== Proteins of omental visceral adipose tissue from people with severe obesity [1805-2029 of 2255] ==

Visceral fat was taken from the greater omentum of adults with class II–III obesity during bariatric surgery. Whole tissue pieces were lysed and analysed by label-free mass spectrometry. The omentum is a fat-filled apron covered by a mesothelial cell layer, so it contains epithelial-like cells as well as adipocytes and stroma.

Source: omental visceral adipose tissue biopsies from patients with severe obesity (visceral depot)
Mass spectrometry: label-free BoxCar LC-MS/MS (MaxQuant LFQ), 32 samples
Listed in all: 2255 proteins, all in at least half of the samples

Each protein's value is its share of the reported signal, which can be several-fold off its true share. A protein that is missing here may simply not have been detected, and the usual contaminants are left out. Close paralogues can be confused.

Ubiquitin-fold modifier 1 (UFM1) — 6.1 ppm, found in 27 of 32
Ubiquitin carboxyl-terminal hydrolase isozyme L3 (UCHL3) — 6.1 ppm, found in 26 of 32
Alpha-mannosidase 2C1 (MAN2C1) — 6.1 ppm, found in 26 of 32
Long-chain-fatty-acid--CoA ligase 4 (ACSL4) — 6 ppm, found in 31 of 32
5'-AMP-activated protein kinase catalytic subunit alpha-1 (PRKAA1) — 6 ppm, found in 24 of 32
Dihydropyrimidine dehydrogenase [NADP(+)] (DPYD) — 6 ppm, found in 20 of 32
Rho guanine nucleotide exchange factor 2 (ARHGEF2) — 5.9 ppm, found in 23 of 32
Ras-related protein Rab-6A (RAB6A) — 5.9 ppm, found in 19 of 32
GH3 domain-containing protein (GHDC) — 5.9 ppm, found in 17 of 32
Echinoderm microtubule-associated protein-like 3 (EML3) — 5.9 ppm, found in 25 of 32
Dynein light chain roadblock-type 1 (DYNLRB1) — 5.9 ppm, found in 21 of 32
Tumor necrosis factor alpha-induced protein 2 (TNFAIP2) — 5.9 ppm, found in 31 of 32
CXADR-like membrane protein (CLMP) — 5.9 ppm, found in 22 of 32
3'(2'),5'-bisphosphate nucleotidase 1 (BPNT1) — 5.9 ppm, found in 27 of 32
Serine/threonine-protein kinase Nek9 (NEK9) — 5.9 ppm, found in 29 of 32
RAC-beta serine/threonine-protein kinase (AKT2) — 5.9 ppm, found in 22 of 32
Importin subunit alpha-7 (KPNA6) — 5.9 ppm, found in 26 of 32
Immunoglobulin superfamily member 8 (IGSF8) — 5.9 ppm, found in 25 of 32
Receptor-type tyrosine-protein phosphatase S (PTPRS) — 5.9 ppm, found in 31 of 32
Paxillin (PXN) — 5.8 ppm, found in 22 of 32
Src substrate cortactin (CTTN) — 5.8 ppm, found in 30 of 32
Tubulin gamma-1 chain (TUBG1/TUBG2) — 5.8 ppm, found in 26 of 32
ELMO domain-containing protein 2 (ELMOD2) — 5.8 ppm, found in 17 of 32
General transcription factor II-I (GTF2I) — 5.8 ppm, found in 29 of 32
Mitochondrial-processing peptidase subunit alpha (PMPCA) — 5.8 ppm, found in 30 of 32
Signal recognition particle subunit SRP72 (SRP72) — 5.8 ppm, found in 25 of 32
Tyrosine-protein phosphatase non-receptor type 23 (PTPN23) — 5.8 ppm, found in 22 of 32
Protein DDI1 homolog 2 (DDI2) — 5.7 ppm, found in 18 of 32
Retinal dehydrogenase 2 (ALDH1A2) — 5.7 ppm, found in 19 of 32
Tyrosine-protein kinase Yes (YES1) — 5.7 ppm, found in 26 of 32
Long-chain specific acyl-CoA dehydrogenase, mitochondrial (ACADL) — 5.7 ppm, found in 24 of 32
Translocon-associated protein subunit alpha (SSR1) — 5.7 ppm, found in 23 of 32
Signal transducer and activator of transcription 6 (STAT6) — 5.7 ppm, found in 21 of 32
Motile sperm domain-containing protein 2 (MOSPD2) — 5.7 ppm, found in 21 of 32
Protein mago nashi homolog 2 (MAGOHB) — 5.6 ppm, found in 23 of 32
von Willebrand factor A domain-containing protein 8 (VWA8) — 5.6 ppm, found in 24 of 32
Methionine--tRNA ligase, cytoplasmic (MARS1) — 5.6 ppm, found in 30 of 32
Cocaine esterase (CES2) — 5.6 ppm, found in 22 of 32
DNA topoisomerase 2-beta (TOP2B) — 5.6 ppm, found in 23 of 32
Ragulator complex protein LAMTOR3 (LAMTOR3) — 5.6 ppm, found in 27 of 32
NEDD8-activating enzyme E1 catalytic subunit (UBA3) — 5.6 ppm, found in 19 of 32
Vacuolar protein sorting-associated protein 4A (VPS4A) — 5.6 ppm, found in 23 of 32
Golgi-resident adenosine 3',5'-bisphosphate 3'-phosphatase (BPNT2) — 5.6 ppm, found in 30 of 32
Echinoderm microtubule-associated protein-like 4 (EML4) — 5.5 ppm, found in 27 of 32
Equilibrative nucleoside transporter 1 (SLC29A1) — 5.5 ppm, found in 18 of 32
Atrial natriuretic peptide receptor 1 (NPR1) — 5.5 ppm, found in 20 of 32
Adenylosuccinate lyase (ADSL) — 5.5 ppm, found in 21 of 32
Cullin-5 (CUL5) — 5.5 ppm, found in 30 of 32
Leucine-rich repeat flightless-interacting protein 1 (LRRFIP1) — 5.5 ppm, found in 22 of 32
Protein tyrosine phosphatase type IVA 2 (PTP4A2) — 5.5 ppm, found in 17 of 32
Pyridoxine-5'-phosphate oxidase (PNPO) — 5.5 ppm, found in 20 of 32
NEDD8-conjugating enzyme Ubc12 (UBE2M) — 5.5 ppm, found in 18 of 32
Secretory carrier-associated membrane protein 3 (SCAMP3) — 5.4 ppm, found in 23 of 32
Serine/threonine-protein kinase mTOR (MTOR) — 5.4 ppm, found in 24 of 32
Structural maintenance of chromosomes protein 1A (SMC1A) — 5.4 ppm, found in 26 of 32
Alanine aminotransferase 1 (GPT) — 5.4 ppm, found in 23 of 32
Hepatoma-derived growth factor-related protein 3 (HDGFL3) — 5.4 ppm, found in 19 of 32
D-glutamate cyclase, mitochondrial (DGLUCY) — 5.4 ppm, found in 26 of 32
Ubiquinone biosynthesis monooxygenase COQ6, mitochondrial (COQ6) — 5.4 ppm, found in 16 of 32
N-acetyltaurine hydrolase (PTER) — 5.4 ppm, found in 20 of 32
Huntingtin-interacting protein 1 (HIP1) — 5.4 ppm, found in 21 of 32
Calcyclin-binding protein (CACYBP) — 5.3 ppm, found in 27 of 32
Gamma-sarcoglycan (SGCG) — 5.3 ppm, found in 25 of 32
Geranylgeranyl transferase type-2 subunit alpha (RABGGTA) — 5.3 ppm, found in 16 of 32
Protein phosphatase 1 regulatory subunit 12A (PPP1R12A) — 5.3 ppm, found in 22 of 32
Mesencephalic astrocyte-derived neurotrophic factor (MANF) — 5.3 ppm, found in 19 of 32
Huntingtin (HTT) — 5.3 ppm, found in 30 of 32
Exocyst complex component 6B (EXOC6B) — 5.3 ppm, found in 27 of 32
Large ribosomal subunit protein eL43 (RPL37A) — 5.3 ppm, found in 16 of 32
Small ribosomal subunit protein uS19 (RPS15) — 5.3 ppm, found in 22 of 32
Glycylpeptide N-tetradecanoyltransferase 1 (NMT1) — 5.3 ppm, found in 23 of 32
SUMO-activating enzyme subunit 2 (UBA2) — 5.2 ppm, found in 24 of 32
Prolyl 3-hydroxylase 1 (P3H1) — 5.2 ppm, found in 26 of 32
Oxaloacetate tautomerase FAHD1, mitochondrial (FAHD1) — 5.2 ppm, found in 26 of 32
Transport and Golgi organization protein 1 homolog (MIA3) — 5.2 ppm, found in 28 of 32
Protein EFR3 homolog A (EFR3A) — 5.2 ppm, found in 23 of 32
Protein transport protein Sec24C (SEC24C) — 5.2 ppm, found in 25 of 32
LRP chaperone MESD (MESD) — 5.2 ppm, found in 23 of 32
Coronin-7 (CORO7) — 5.1 ppm, found in 20 of 32
Very-long-chain (3R)-3-hydroxyacyl-CoA dehydratase 3 (HACD3) — 5.1 ppm, found in 24 of 32
Superkiller complex protein 8 (SKIC8) — 5.1 ppm, found in 22 of 32
Tight junction protein 2 (TJP2) — 5.1 ppm, found in 27 of 32
E3 SUMO-protein ligase RanBP2 (RANBP2) — 5.1 ppm, found in 28 of 32
Protein SCO1 homolog, mitochondrial (SCO1) — 5.1 ppm, found in 20 of 32
Ribose-5-phosphate isomerase (RPIA) — 5.1 ppm, found in 23 of 32
Tripeptidyl-peptidase 2 (TPP2) — 5 ppm, found in 29 of 32
Eukaryotic translation initiation factor 3 subunit J (EIF3J) — 5 ppm, found in 29 of 32
Synaptobrevin homolog YKT6 (YKT6) — 5 ppm, found in 17 of 32
MICOS complex subunit MIC25 (CHCHD6) — 5 ppm, found in 24 of 32
Malonyl-CoA decarboxylase, mitochondrial (MLYCD) — 5 ppm, found in 19 of 32
Probable D-lactate dehydrogenase, mitochondrial (LDHD) — 5 ppm, found in 27 of 32
Protein phosphatase 1A (PPM1A) — 5 ppm, found in 22 of 32
Serrate RNA effector molecule homolog (SRRT) — 5 ppm, found in 24 of 32
Abl interactor 1 (ABI1) — 5 ppm, found in 18 of 32
Kinesin-like protein KIF13B (KIF13B) — 5 ppm, found in 23 of 32
Crk-like protein (CRKL) — 5 ppm, found in 24 of 32
Heme oxygenase 1 (HMOX1) — 5 ppm, found in 22 of 32
Ectonucleotide pyrophosphatase/phosphodiesterase family member 1 (ENPP1) — 4.9 ppm, found in 27 of 32
Methylmalonyl-CoA mutase, mitochondrial (MMUT) — 4.9 ppm, found in 22 of 32
Profilin-2 (PFN2) — 4.9 ppm, found in 16 of 32
Protein O-GlcNAcase (OGA) — 4.9 ppm, found in 21 of 32
Transmembrane protein 33 (TMEM33) — 4.9 ppm, found in 18 of 32
Palmitoyl-protein thioesterase ABHD10, mitochondrial (ABHD10) — 4.9 ppm, found in 30 of 32
Cleavage and polyadenylation specificity factor subunit 5 (NUDT21) — 4.9 ppm, found in 17 of 32
NADH dehydrogenase [ubiquinone] 1 beta subcomplex subunit 10 (NDUFB10) — 4.9 ppm, found in 18 of 32
Enoyl-[acyl-carrier-protein] reductase, mitochondrial (MECR) — 4.9 ppm, found in 24 of 32
Peroxisomal biogenesis factor 19 (PEX19) — 4.8 ppm, found in 25 of 32
Golgin subfamily A member 3 (GOLGA3) — 4.8 ppm, found in 25 of 32
ADP-ribosylation factor-like protein 1 (ARL1) — 4.8 ppm, found in 26 of 32
Oxysterol-binding protein 1 (OSBP) — 4.8 ppm, found in 25 of 32
116 kDa U5 small nuclear ribonucleoprotein component (EFTUD2) — 4.8 ppm, found in 24 of 32
Heat shock protein 75 kDa, mitochondrial (TRAP1) — 4.8 ppm, found in 25 of 32
Alkyldihydroxyacetonephosphate synthase, peroxisomal (AGPS) — 4.8 ppm, found in 22 of 32
Nuclear pore complex protein Nup205 (NUP205) — 4.8 ppm, found in 25 of 32
Galactose mutarotase (GALM) — 4.7 ppm, found in 21 of 32
Nesprin-3 (SYNE3) — 4.7 ppm, found in 25 of 32
V-type proton ATPase subunit E 1 (ATP6V1E1) — 4.7 ppm, found in 24 of 32
Trans-3-hydroxy-L-proline dehydratase (L3HYPDH) — 4.7 ppm, found in 20 of 32
Tyrosine-protein phosphatase non-receptor type 1 (PTPN1) — 4.7 ppm, found in 24 of 32
Metaxin-1 (MTX1) — 4.7 ppm, found in 27 of 32
3-ketodihydrosphingosine reductase (KDSR) — 4.7 ppm, found in 18 of 32
COP9 signalosome complex subunit 8 (COPS8) — 4.7 ppm, found in 19 of 32
Protein SGT1 homolog (SUGT1) — 4.6 ppm, found in 20 of 32
Vacuolar protein sorting-associated protein 26B (VPS26B) — 4.6 ppm, found in 17 of 32
Kinesin light chain 4 (KLC4) — 4.6 ppm, found in 24 of 32
Syntenin-1 (SDCBP) — 4.6 ppm, found in 27 of 32
N-acetylglucosamine-6-sulfatase (GNS) — 4.6 ppm, found in 27 of 32
Syntaxin-2 (STX2) — 4.6 ppm, found in 16 of 32
Probable cysteine--tRNA ligase, mitochondrial (CARS2) — 4.6 ppm, found in 21 of 32
Proteasome inhibitor PI31 subunit (PSMF1) — 4.6 ppm, found in 16 of 32
Adapter molecule crk (CRK) — 4.6 ppm, found in 20 of 32
m7GpppX diphosphatase (DCPS) — 4.6 ppm, found in 21 of 32
Solute carrier family 38 member 10 (SLC38A10) — 4.6 ppm, found in 25 of 32
Ragulator complex protein LAMTOR4 (LAMTOR4) — 4.5 ppm, found in 18 of 32
Dehydrogenase/reductase SDR family member 7B (DHRS7B) — 4.5 ppm, found in 20 of 32
Mas-related G-protein coupled receptor member F (MRGPRF) — 4.5 ppm, found in 16 of 32
Thiamine transporter 2 (SLC19A3) — 4.5 ppm, found in 25 of 32
Tubulin--tyrosine ligase-like protein 12 (TTLL12) — 4.4 ppm, found in 20 of 32
CAAX prenyl protease 1 homolog (ZMPSTE24) — 4.4 ppm, found in 26 of 32
Thioredoxin-related transmembrane protein 1 (TMX1) — 4.4 ppm, found in 18 of 32
Signal peptide peptidase (HM13) — 4.4 ppm, found in 25 of 32
Nuclear receptor-binding protein (NRBP1) — 4.4 ppm, found in 25 of 32
Rho guanine nucleotide exchange factor 1 (ARHGEF1) — 4.4 ppm, found in 23 of 32
Pleiotropic regulator 1 (PLRG1) — 4.3 ppm, found in 22 of 32
Neurobeachin-like protein 1 (NBEAL1) — 4.3 ppm, found in 17 of 32
DDRGK domain-containing protein 1 (DDRGK1) — 4.3 ppm, found in 26 of 32
Receptor-type tyrosine-protein phosphatase C (PTPRC) — 4.3 ppm, found in 18 of 32
Phosphatidylinositol 4-kinase alpha (PI4KA) — 4.3 ppm, found in 31 of 32
Heme oxygenase 2 (HMOX2) — 4.3 ppm, found in 26 of 32
von Willebrand factor A domain-containing protein 5A (VWA5A) — 4.3 ppm, found in 26 of 32
Ragulator complex protein LAMTOR2 (LAMTOR2) — 4.3 ppm, found in 21 of 32
Splicing factor 1 (SF1) — 4.3 ppm, found in 18 of 32
E3 ubiquitin-protein ligase MYCBP2 (MYCBP2) — 4.2 ppm, found in 22 of 32
Poly(U)-binding-splicing factor PUF60 (PUF60) — 4.2 ppm, found in 23 of 32
Intermembrane lipid transfer protein VPS13A (VPS13A) — 4.2 ppm, found in 18 of 32
Mitochondrial import inner membrane translocase subunit TIM50 (TIMM50) — 4.2 ppm, found in 18 of 32
Triokinase/FMN cyclase (TKFC) — 4.2 ppm, found in 24 of 32
Probable ATP-dependent RNA helicase DDX5 (DDX5) — 4.2 ppm, found in 22 of 32
Retinol dehydrogenase 11 (RDH11) — 4.2 ppm, found in 22 of 32
mRNA export factor RAE1 (RAE1) — 4.2 ppm, found in 19 of 32
AMP deaminase 2 (AMPD2) — 4.2 ppm, found in 19 of 32
Syntaxin-11 (STX11) — 4.2 ppm, found in 18 of 32
Reticulocalbin-3 (RCN3) — 4.2 ppm, found in 24 of 32
NADH dehydrogenase [ubiquinone] iron-sulfur protein 6, mitochondrial (NDUFS6) — 4.2 ppm, found in 18 of 32
Triacylglycerol hydrolase DDHD2 (DDHD2) — 4.2 ppm, found in 25 of 32
Unconventional myosin-XVIIIa (MYO18A) — 4.1 ppm, found in 23 of 32
Dynein light chain Tctex-type 1 (DYNLT1) — 4.1 ppm, found in 23 of 32
Apoptotic chromatin condensation inducer in the nucleus (ACIN1) — 4.1 ppm, found in 17 of 32
Thioredoxin reductase 2, mitochondrial (TXNRD2) — 4.1 ppm, found in 27 of 32
Phospholipid transfer protein (PLTP) — 4.1 ppm, found in 19 of 32
Perilipin-5 (PLIN5) — 4.1 ppm, found in 21 of 32
Enolase-phosphatase E1 (ENOPH1) — 4.1 ppm, found in 16 of 32
Protein PALS2 (PALS2) — 4.1 ppm, found in 28 of 32
Multifunctional procollagen lysine hydroxylase and glycosyltransferase LH3 (PLOD3) — 4.1 ppm, found in 21 of 32
Ubiquilin-1 (UBQLN1) — 4.1 ppm, found in 19 of 32
2-methoxy-6-polyprenyl-1,4-benzoquinol methylase, mitochondrial (COQ5) — 4 ppm, found in 22 of 32
Nuclear pore complex protein Nup155 (NUP155) — 4 ppm, found in 29 of 32
Serine/threonine-protein kinase 24 (STK24) — 4 ppm, found in 16 of 32
Serine hydrolase BPHL (BPHL) — 4 ppm, found in 23 of 32
ATP-dependent RNA helicase DDX19A (DDX19A) — 4 ppm, found in 18 of 32
Torsin-1A-interacting protein 2 (TOR1AIP2) — 4 ppm, found in 24 of 32
SEC23-interacting protein (SEC23IP) — 4 ppm, found in 29 of 32
[Pyruvate dehydrogenase [acetyl-transferring]]-phosphatase 1, mitochondrial (PDP1) — 3.9 ppm, found in 18 of 32
Beta-1-syntrophin (SNTB1) — 3.9 ppm, found in 22 of 32
Coiled-coil domain-containing protein 22 (CCDC22) — 3.9 ppm, found in 27 of 32
EH domain-binding protein 1 (EHBP1) — 3.9 ppm, found in 23 of 32
Peripheral plasma membrane protein CASK (CASK) — 3.9 ppm, found in 16 of 32
Leucine-rich repeat-containing protein 57 (LRRC57) — 3.9 ppm, found in 21 of 32
E3 ubiquitin-protein ligase RNF170 (RNF170) — 3.9 ppm, found in 16 of 32
Cell surface hyaluronidase CEMIP2 (CEMIP2) — 3.8 ppm, found in 19 of 32
Switch-associated protein 70 (SWAP70) — 3.8 ppm, found in 19 of 32
11-beta-hydroxysteroid dehydrogenase 1 (HSD11B1) — 3.8 ppm, found in 18 of 32
Endoribonuclease LACTB2 (LACTB2) — 3.8 ppm, found in 21 of 32
Ubiquitin conjugation factor E4 A (UBE4A) — 3.8 ppm, found in 26 of 32
Vacuolar protein sorting-associated protein 45 (VPS45) — 3.8 ppm, found in 21 of 32
Hematopoietic lineage cell-specific protein (HCLS1) — 3.8 ppm, found in 18 of 32
Vacuolar protein-sorting-associated protein 25 (VPS25) — 3.8 ppm, found in 17 of 32
Neprilysin (MME) — 3.7 ppm, found in 25 of 32
Spliceosome associated factor 3, U4/U6 recycling protein (SART3) — 3.7 ppm, found in 23 of 32
Integrin alpha-M (ITGAM) — 3.7 ppm, found in 20 of 32
Nicotinate-nucleotide pyrophosphorylase [carboxylating] (QPRT) — 3.7 ppm, found in 17 of 32
Protein argonaute-2 (AGO2) — 3.7 ppm, found in 16 of 32
Ephrin-B1 (EFNB1) — 3.7 ppm, found in 24 of 32
Inactive C-alpha-formylglycine-generating enzyme 2 (SUMF2) — 3.7 ppm, found in 23 of 32
Vacuolar protein sorting-associated protein 11 homolog (VPS11) — 3.7 ppm, found in 29 of 32
NADH dehydrogenase [ubiquinone] 1 beta subcomplex subunit 8, mitochondrial (NDUFB8) — 3.7 ppm, found in 23 of 32
Testin (TES) — 3.7 ppm, found in 18 of 32
Guanylate kinase (GUK1) — 3.7 ppm, found in 22 of 32
ATP-dependent 6-phosphofructokinase, platelet type (PFKP) — 3.7 ppm, found in 22 of 32
Nuclear protein localization protein 4 homolog (NPLOC4) — 3.6 ppm, found in 18 of 32
Creatine kinase S-type, mitochondrial (CKMT2) — 3.6 ppm, found in 22 of 32
Golgi resident protein GCP60 (ACBD3) — 3.6 ppm, found in 20 of 32
Probable bifunctional dTTP/UTP pyrophosphatase/methyltransferase protein (ASMTL) — 3.6 ppm, found in 17 of 32
Armadillo repeat-containing protein 1 (ARMC1) — 3.6 ppm, found in 23 of 32
Protein kinase C and casein kinase substrate in neurons protein 2 (PACSIN2) — 3.6 ppm, found in 21 of 32
Dehydrogenase/reductase SDR family member 4 (DHRS4) — 3.6 ppm, found in 26 of 32
ATPase family gene 2 protein homolog B (AFG2B) — 3.6 ppm, found in 19 of 32
Transforming growth factor beta-1-induced transcript 1 protein (TGFB1I1) — 3.6 ppm, found in 26 of 32
2-oxoisovalerate dehydrogenase subunit alpha, mitochondrial (BCKDHA) — 3.6 ppm, found in 25 of 32
Exocyst complex component 1 (EXOC1) — 3.5 ppm, found in 23 of 32
Transport and Golgi organization protein 2 homolog (TANGO2) — 3.5 ppm, found in 21 of 32
Oxysterol-binding protein-related protein 8 (OSBPL8) — 3.5 ppm, found in 25 of 32
Serine/threonine-protein phosphatase 2A 56 kDa regulatory subunit delta isoform (PPP2R5D) — 3.5 ppm, found in 21 of 32
HLA class II histocompatibility antigen gamma chain (CD74) — 3.5 ppm, found in 16 of 32
cGMP-inhibited 3',5'-cyclic phosphodiesterase 3B (PDE3B) — 3.5 ppm, found in 21 of 32